Large ribosomal subunit protein P1 (MGAL_10B003333) in Mytilus galloprovincialis [A0A8B6BTE6]

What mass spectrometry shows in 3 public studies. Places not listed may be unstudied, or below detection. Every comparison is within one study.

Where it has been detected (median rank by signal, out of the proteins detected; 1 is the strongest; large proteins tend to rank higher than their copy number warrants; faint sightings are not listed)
oocytes	no. 720 of 2700 (1 study)
hemocytes	no. 540 of 1100 (1 study)
gill	no. 1400 of 3600 (1 study)